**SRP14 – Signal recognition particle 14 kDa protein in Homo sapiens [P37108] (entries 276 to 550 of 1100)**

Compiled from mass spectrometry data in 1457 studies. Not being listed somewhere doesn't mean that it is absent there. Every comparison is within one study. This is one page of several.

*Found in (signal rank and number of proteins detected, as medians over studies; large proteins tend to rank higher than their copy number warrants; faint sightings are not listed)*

- blastocyst: no. 670 of 5800 (1 study)
- ML-2 cells: no. 680 of 5800 (1 study)
- SKOV3-IP1 cells: no. 710 of 6300 (1 study)
- lymph node: no. 400 of 2000 (1 study)
- pluripotent stem cells: no. 670 of 5600 (1 study)
- CD4+ T cells: no. 460 of 2700 (5 studies, 160 to 1200)
- bile duct: no. 610 of 4600 (1 study)
- intestinal epithelial cell monolayers: no. 660 of 5500 (1 study)
- A549-ACE2 cells: no. 680 of 5700 (3 studies, 600 to 780)
- iPSC-derived cardiomyocytes: no. 610 of 4600 (8 studies, middle half 370 to 740)
- pancreatic tumor: no. 820 of 8200 (2 studies, 500 to 1100)
- RKO cells: no. 660 of 5200 (9 studies, middle half 300 to 800)
- BT-20 cells: no. 710 of 6000 (2 studies, 200 to 1200)
- PEO1 cells: no. 720 of 6300 (1 study)
- JeKo-1 cells: no. 680 of 5500 (1 study)
- bone marrow mesenchymal progenitor cells: no. 540 of 3500 (1 study)
- UT-7 cells: no. 700 of 5900 (1 study)
- luminal progenitor cells: no. 700 of 5800 (1 study)
- KARPAS-45 cells: no. 530 of 3400 (1 study)
- astrocytes: no. 580 of 4000 (3 studies, 560 to 740)
- LGG275 astrocytoma cells: no. 680 of 5300 (1 study)
- THP-1 macrophages: no. 590 of 4000 (10 studies, middle half 540 to 810)
- LNCaP cells: no. 660 of 5000 (8 studies, middle half 640 to 760)
- iPSC-derived neural stem cells (Homo sapiens with Dengue virus): no. 360 of 1500 (1 study)
- Panc-1 cells: no. 680 of 5300 (9 studies, middle half 540 to 840)
- N/TERT-1 keratinocytes: no. 780 of 6900 (1 study)
- SK-N-SH cells (Homo sapiens with West Nile virus): no. 530 of 3200 (1 study)
- DLD-1 cells: no. 580 of 3800 (9 studies, middle half 490 to 800)
- JSQ-3 cells: no. 540 of 3300 (1 study)
- TIG-3 cells: no. 770 of 6700 (1 study)
- naive B cells: no. 540 of 3300 (2 studies, 540 to 550)
- OVSAHO cells: no. 670 of 5000 (1 study)
- 22Rv1 cells: no. 680 of 5100 (9 studies, middle half 470 to 820)
- blood outgrowth endothelial cells: no. 870 of 8300 (1 study)
- 451Lu cells: no. 600 of 4000 (1 study)
- GP2d cells: no. 750 of 6200 (1 study)
- iPSC-derived neural cells: no. 870 of 8300 (1 study)
- BJ-5ta cells: no. 760 of 6400 (1 study)
- epidermis of skin equivalent: no. 580 of 3700 (1 study)
- Mono-Mac-6 cells: no. 740 of 6000 (1 study)
- HD-MB03 cells: no. 630 of 4300 (2 studies, 600 to 670)
- OV81.2 cells: no. 820 of 7200 (1 study)
- AC16 cells (Homo sapiens with Severe acute respiratory syndrome coronavirus 2): no. 640 of 4400 (1 study)
- pancreatic ductal adenocarcinoma xenograft (Homo sapiens with Mus musculus): no. 510 of 2800 (1 study)
- 1321N1 cells: no. 1000 of 11000 (1 study)
- B cells: no. 520 of 2900 (3 studies, 280 to 1400)
- low-grade serous ovarian carcinoma cell lines: no. 720 of 5500 (1 study)
- ALL-SIL cells: no. 560 of 3300 (1 study)
- CuFi-5 cells: no. 590 of 3700 (1 study)
- RPE1 cells: no. 540 of 3000 (5 studies, 220 to 1400)
- SK-N-SH cells (Homo sapiens with Severe acute respiratory syndrome coronavirus 2): no. 670 of 4600 (1 study)
- Hep3B2.1-7 cells: no. 800 of 6600 (1 study)
- pelvis: no. 730 of 5400 (1 study)
- iPSC-derived neural stem cells: no. 380 of 1500 (1 study)
- SK-N-SH cells (Homo sapiens with Japanese encephalitis virus): no. 560 of 3200 (1 study)
- A549-ACE2 cells (Homo sapiens with Severe acute respiratory syndrome-related coronavirus): no. 750 of 5700 (1 study)
- hESC-derived organoids: no. 840 of 7200 (1 study)
- MCF7-TR cells: no. 360 of 1300 (1 study)
- HL-60 cells: no. 680 of 4600 (6 studies, 200 to 1400)
- neuroepithelial stem cells: no. 570 of 3200 (1 study)
- OMM2.5 cells: no. 580 of 3400 (1 study)
- A549-hACE2 cells: no. 820 of 6700 (1 study)
- aortic endothelial cells: no. 790 of 6100 (2 studies, 710 to 870)
- NCI-H23 cells: no. 740 of 5400 (2 studies, 700 to 780)
- cardiac endothelial cells: no. 930 of 8400 (1 study)
- pericytes: no. 820 of 6500 (1 study)
- choroid plexus organoids: no. 810 of 6300 (1 study)
- colorectal adenoma: no. 740 of 5200 (2 studies, 670 to 800)
- DU145 cells: no. 810 of 6200 (2 studies, 760 to 850)
- jejunal enteroids: no. 840 of 6700 (1 study)
- cortical organoids: no. 710 of 4800 (5 studies, 320 to 1200)
- CCRF-CEM cells: no. 620 of 3600 (1 study)
- HEK293T cells: no. 730 of 5100 (48 studies, middle half 490 to 980)
- A549-ACE2 cells (Homo sapiens with Severe acute respiratory syndrome coronavirus 2): no. 780 of 5700 (3 studies)
- 293T cells: no. 760 of 5400 (2 studies, 460 to 1100)
- Huh7 cells (Homo sapiens with Zika virus): no. 440 of 1800 (1 study)
- HEK293T cells (Homo sapiens with Human immunodeficiency virus 2): no. 300 of 820 (1 study)
- stratum corneum: no. 620 of 3500 (1 study)
- SQ20B cells: no. 600 of 3200 (1 study)
- iPSC-derived cortical neurons: no. 780 of 5500 (2 studies, 360 to 1200)
- C1R cells: no. 500 of 2200 (1 study)
- chronic lymphocytic leukemia cells: no. 650 of 3800 (3 studies, 590 to 720)
- HEK293A cells: no. 700 of 4400 (1 study)
- HUVEC-CS cells: no. 810 of 5900 (1 study)
- iPSC-derived astrocytes: no. 870 of 6800 (4 studies, 390 to 1100)
- AsPC-1 cells: no. 670 of 4000 (3 studies, 640 to 1300)
- oral squamous cell carcinoma tissue: no. 440 of 1700 (1 study)
- OVCAR-3 cells: no. 910 of 7300 (3 studies, 850 to 970)
- MDA-MB-231 cells: no. 700 of 4300 (38 studies, middle half 540 to 1100)
- MFM223 and MDA-MB-231 cells: no. 890 of 6900 (1 study)
- LS174T cells: no. 740 of 4700 (2 studies, 360 to 1100)
- embryoid bodies: no. 910 of 7200 (1 study)
- brain microvascular endothelial cells: no. 750 of 4900 (5 studies, 590 to 960)
- A549-hACE2 cells (Homo sapiens with Severe acute respiratory syndrome coronavirus 2): no. 880 of 6700 (1 study)
- peripheral blood mononuclear cells: no. 830 of 5900 (5 studies, 280 to 1300)
- dermal fibroblasts: no. 790 of 5300 (10 studies, middle half 540 to 1100)
- menstrual blood-derived mesenchymal stem cells: no. 390 of 1300 (1 study)
- iPSC-derived myoblasts: no. 820 of 5700 (1 study)
- ovarian clear cell carcinoma cells: no. 840 of 6100 (1 study)
- MCF10A cells: no. 630 of 3400 (11 studies, middle half 530 to 860)
- ES-2 cells: no. 760 of 4800 (1 study)
- AGS cells: no. 790 of 5300 (3 studies, 660 to 870)
- SNU-475 cells: no. 350 of 1000 (1 study)
- Kasumi-1 cells: no. 730 of 4500 (3 studies, 220 to 1000)
- craniopharyngioma: no. 660 of 3600 (1 study)
- SK-BR-3 cells: no. 820 of 5600 (3 studies, 360 to 1900)
- mature monocyte-derived dendritic cells (Homo sapiens with human herpesvirus 1): no. 680 of 3800 (1 study)
- dermal lymphatic endothelial cells: no. 750 of 4600 (1 study)
- iPS cells: no. 640 of 3400 (5 studies, 480 to 880)
- stem cell-derived cardiomyocyte aggregates: no. 690 of 4000 (1 study)
- triple-negative breast cancer cells: no. 530 of 2300 (1 study)
- colon organoids: no. 640 of 3300 (3 studies, 410 to 1100)
- duodenum: no. 380 of 1200 (1 study)
- HepaRG cells: no. 520 of 2200 (3 studies, 520 to 820)
- MCF7 cells: no. 740 of 4400 (34 studies, middle half 460 to 1100)
- MKL-1 cells (Homo sapiens with Merkel cell polyomavirus): no. 700 of 3900 (1 study)
- DKFZ-BT66 cells: no. 850 of 5700 (1 study)
- myotubes: no. 560 of 2500 (3 studies, 290 to 920)
- H4 neuroglioma cells: no. 660 of 3500 (1 study)
- OV231 cells: no. 960 of 7200 (1 study)
- podocytes: no. 590 of 2700 (2 studies, 570 to 600)
- HK-2 cells (Homo sapiens with Severe acute respiratory syndrome coronavirus 2): no. 750 of 4300 (1 study)
- myoblasts (Homo sapiens with Zika virus): no. 650 of 3300 (1 study)
- SNU-C5 cells: no. 1000 of 8000 (1 study)
- PANC-1 and stellate cell co-culture: no. 540 of 2200 (1 study)
- PEER cells: no. 660 of 3400 (1 study)
- PSN1 cells: no. 1100 of 8900 (1 study)
- hepatocyte-like cells: no. 660 of 3300 (1 study)
- colon: no. 760 of 4300 (9 studies, middle half 640 to 1700)
- THP-1 cells (Homo sapiens with Mycobacterium marinum): no. 640 of 3100 (1 study)
- melanoma: no. 990 of 7300 (3 studies, 780 to 1700)
- SNU-C5 cells (Homo sapiens with Escherichia coli): no. 1100 of 9100 (1 study)
- SCaBER cells: no. 850 of 5400 (1 study)
- SW480 cells: no. 940 of 6500 (9 studies, middle half 360 to 1300)
- osteosarcoma cells: no. 980 of 7100 (1 study)
- HEK293T cells (Homo sapiens with Human immunodeficiency virus 1): no. 330 of 800 (1 study)
- A431/CCKBR cells: no. 690 of 3500 (1 study)
- air-liquid interface bronchial epithelial cultures (Homo sapiens with Rhinovirus C): no. 510 of 1900 (1 study)
- monocyte-derived mature dendritic cells (Homo sapiens with Human alphaherpesvirus 2): no. 730 of 3900 (1 study)
- proximal tubular epithelial cells: no. 930 of 6400 (1 study)
- SUM159PT cells: no. 870 of 5600 (6 studies, 210 to 2600)
- liver metastasis: no. 980 of 7000 (1 study)
- cholangiocytes: no. 1000 of 7500 (1 study)
- P12-ICHIKAWA cells: no. 680 of 3300 (1 study)
- mammary epithelial and breast cancer cell lines: no. 770 of 4300 (1 study)
- HCT116 cells: no. 840 of 5100 (34 studies, middle half 640 to 1100)
- Caco-2 cells: no. 820 of 4900 (6 studies, 270 to 2100)
- skull bone marrow: no. 780 of 4300 (1 study)
- MO3.13 cells: no. 530 of 2000 (3 studies, 430 to 1700)
- DKFZ-BT40 cells: no. 900 of 5600 (1 study)
- monocytes: no. 640 of 2900 (4 studies, 320 to 1400)
- germinal vesicle oocytes: no. 930 of 6000 (1 study)
- SNU-387 cells: no. 950 of 6300 (2 studies, 660 to 1200)
- LOUCY cells: no. 720 of 3600 (1 study)
- A549 cells: no. 950 of 6200 (30 studies, middle half 570 to 1300)
- CD4+CCR6+ T cells: no. 860 of 5000 (1 study)
- lentoid bodies: no. 1100 of 8700 (1 study)
- cortical neurons: no. 560 of 2200 (1 study)
- sputum: no. 520 of 1800 (1 study)
- ERα-CALUX cells: no. 840 of 4700 (1 study)
- spinal cord: no. 350 of 820 (1 study)
- PL45 cells: no. 610 of 2500 (1 study)
- olfactory neuroepithelial cells: no. 660 of 2900 (1 study)
- pancreatic β-like cell spheroids: no. 600 of 2400 (1 study)
- RMG-1 cells: no. 620 of 2500 (1 study)
- H1688 cells: no. 580 of 2200 (1 study)
- NALM-6 cells: no. 1100 of 8100 (1 study)
- neutrophils: no. 670 of 2900 (5 studies, 210 to 1400)
- RS4;11 cells: no. 960 of 5800 (1 study)
- lung tumor: no. 860 of 4700 (5 studies, 660 to 2300)
- liver sinusoidal endothelial cells: no. 1000 of 6800 (1 study)
- OSU-CLL cells: no. 360 of 840 (1 study)
- OECM-1 cells: no. 1000 of 6700 (1 study)
- head and neck squamous cell carcinoma tumor: no. 1200 of 9200 (1 study)
- pancreatic duct-like organoids: no. 910 of 5200 (2 studies, 750 to 1100)
- thyroid gland: no. 810 of 4100 (2 studies, 490 to 1100)
- U251 cells: no. 930 of 5400 (3 studies, 890 to 1200)
- MOLT-16 cells: no. 740 of 3400 (1 study)
- glioblastoma cells: no. 900 of 5000 (6 studies, 230 to 1300)
- monocyte-derived mature dendritic cells: no. 790 of 3900 (1 study)
- H1975 cells: no. 700 of 3000 (1 study)
- gingiva: no. 480 of 1400 (1 study)
- monocyte-derived mature dendritic cells (Homo sapiens with Human alphaherpesvirus 1): no. 800 of 3900 (1 study)
- monocyte-derived macrophages: no. 900 of 5000 (8 studies, middle half 740 to 1300)
- dental pulp stem cells: no. 840 of 4400 (1 study)
- U1 cells (Homo sapiens with Human immunodeficiency virus 1): no. 1000 of 6400 (1 study)
- BT-474 cells: no. 980 of 5800 (4 studies, 260 to 1600)
- GSC456 glioblastoma stem cells: no. 1100 of 7000 (1 study)
- Caco-2 cells (Homo sapiens with Severe acute respiratory syndrome coronavirus 2): no. 920 of 5100 (4 studies, 570 to 1100)
- NCI-H1975 cells: no. 960 of 5500 (2 studies, 460 to 1500)
- 92-1 cells: no. 700 of 2900 (1 study)
- OE33 cells: no. 880 of 4600 (2 studies, 240 to 1500)
- T24 cells: no. 860 of 4400 (4 studies, 49 to 1800)
- BT-549 cells: no. 1000 of 5900 (4 studies, 850 to 1500)
- HFF-1 cells (Homo sapiens with Human betaherpesvirus 5): no. 930 of 5100 (1 study)
- tumor-associated macrophages: no. 890 of 4700 (2 studies, 670 to 1100)
- H460 cells: no. 900 of 4800 (2 studies, 400 to 1400)
- pancreatic stellate cells: no. 670 of 2600 (2 studies, 460 to 890)
- GAMG cells: no. 1100 of 7000 (2 studies, 950 to 1200)
- A549 cells (Homo sapiens with Severe acute respiratory syndrome coronavirus 2): no. 840 of 4100 (4 studies, 730 to 1500)
- Panc 10.05 cells: no. 980 of 5500 (1 study)
- ovarian carcinoma: no. 880 of 4400 (1 study)
- neuroblastoma cells: no. 690 of 2700 (2 studies, 480 to 890)
- pancreatic neuroendocrine neoplasm: no. 1100 of 7000 (1 study)
- UPMD2 cells: no. 750 of 3200 (1 study)
- EA.hy926 cells: no. 1200 of 7900 (2 studies, 1100 to 1200)
- decidua: no. 580 of 1900 (1 study)
- nasal epithelium ALI culture: no. 880 of 4300 (1 study)
- HPAF-II cells: no. 700 of 2700 (3 studies, 300 to 710)
- OKF6/TERT1 cells: no. 870 of 4100 (1 study)
- HaCaT cells: no. 680 of 2500 (9 studies, middle half 510 to 980)
- circulating osteoprogenitor cells: no. 730 of 2900 (1 study)
- U-87 MG cells: no. 1200 of 7400 (3 studies, 330 to 1600)
- intestinal organoid monolayers (Homo sapiens with microbial community): no. 1100 of 6300 (1 study)
- CFPAC-1 cells: no. 640 of 2200 (2 studies, 590 to 690)
- CHLA-266 cells: no. 720 of 2700 (1 study)
- HFF-1 cells: no. 940 of 4700 (4 studies, 640 to 1100)
- limbal epithelial stem cells: no. 880 of 4100 (1 study)
- NCI-H929 cells: no. 1300 of 8500 (1 study)
- oral squamous cell carcinoma: no. 940 of 4600 (1 study)
- prostate tumor xenograft: no. 540 of 1500 (1 study)
- BxPC-3 cells: no. 800 of 3300 (3 studies, 630 to 810)
- differentiated neural progenitor cells: no. 1100 of 5900 (1 study)
- esophageal epithelium: no. 700 of 2500 (1 study)
- breast tumor: no. 850 of 3700 (8 studies, middle half 730 to 920)
- ovary: no. 840 of 3600 (2 studies, 400 to 1300)
- granulosa cells: no. 880 of 4000 (4 studies, 610 to 1000)
- spleen: no. 800 of 3200 (1 study)
- A549 cells (Homo sapiens with Influenza A virus): no. 1200 of 7100 (4 studies, 790 to 1400)
- HFFF-TERT fibroblasts: no. 1200 of 6900 (2 studies, 780 to 1600)
- nasal epithelium ALI culture (Homo sapiens with Severe acute respiratory syndrome coronavirus 2): no. 940 of 4300 (1 study)
- HGEK-16 gingival keratinocytes (Homo sapiens with Aggregatibacter actinomycetemcomitans): no. 820 of 3300 (1 study)
- keratinocytes: no. 920 of 4100 (6 studies, 820 to 1100)
- colorectal tumor: no. 910 of 4000 (5 studies, 520 to 1300)
- U2OS cells: no. 1000 of 4800 (20 studies, middle half 510 to 1300)
- SW1990 cells: no. 1200 of 7000 (1 study)
- BPH1 cells: no. 570 of 1600 (1 study)
- exocrine pancreas parenchyma: no. 720 of 2500 (1 study)
- alveolar type 2 epithelial cells: no. 740 of 2600 (1 study)
- cortical plate: no. 740 of 2600 (1 study)
- KURAMOCHI cells: no. 1000 of 5100 (1 study)
- A549 cells (Homo sapiens with Influenza B virus): no. 1100 of 5300 (1 study)
- fibroblasts: no. 1100 of 5700 (6 studies, 760 to 2300)
- HK-2 cells: no. 990 of 4600 (2 studies, 480 to 1500)
- Expi293F cells: no. 860 of 3400 (1 study)
- giant cell tumor of bone cells: no. 1200 of 7000 (1 study)
- Calu-3 cells (Homo sapiens with Severe acute respiratory syndrome coronavirus 2): no. 1300 of 7400 (4 studies, 330 to 1800)
- cytotrophoblast progenitor cells: no. 800 of 2900 (1 study)
- C-33 A cells: no. 540 of 1400 (1 study)
- D283 Med cells: no. 1400 of 9600 (1 study)
- skin-derived mast cells: no. 940 of 4100 (1 study)
- HCT-15 cells: no. 1100 of 5900 (2 studies, 600 to 1700)
- mesenchymal stem cells: no. 1000 of 4800 (4 studies, 730 to 2500)
- skull: no. 970 of 4200 (2 studies, 500 to 1400)
- epithelial cells: no. 800 of 2900 (1 study)
- LNCaP-abl cells: no. 650 of 1900 (1 study)
- lung: no. 800 of 2900 (8 studies, middle half 600 to 870)
- HPDE cells: no. 760 of 2500 (1 study)
- RPTEC/TERT1 cells: no. 870 of 3300 (2 studies, 640 to 1100)
- dermal microvascular endothelial cells: no. 1200 of 6700 (2 studies, 880 to 1600)
- OE19 cells: no. 870 of 3200 (1 study)
- JHOC-5 cells: no. 1300 of 6900 (2 studies, 970 to 1600)
- tonsil: no. 1100 of 5000 (1 study)
- prostate: no. 1000 of 4700 (2 studies, 780 to 1300)
- blood neutrophils: no. 910 of 3500 (10 studies, middle half 440 to 1000)
- bone marrow leukemic blasts: no. 720 of 2200 (1 study)
- SW480 and SW620 cells: no. 940 of 3700 (1 study)
- HFFF-TERT fibroblasts (Homo sapiens with Vaccinia virus): no. 1300 of 6900 (2 studies, 860 to 1700)
- lung airway cells: no. 600 of 1500 (1 study)
- esophagus: no. 1100 of 4600 (4 studies, 450 to 1700)
- organotypic epidermis: no. 1300 of 6700 (1 study)
- myoblasts: no. 800 of 2700 (2 studies, 720 to 890)
- cardiac fibroblasts: no. 880 of 3200 (2 studies, 610 to 1200)
- N/TERT keratinocytes: no. 1100 of 4700 (1 study)
- synovial fibroblasts: no. 1000 of 4100 (2 studies, 390 to 1600)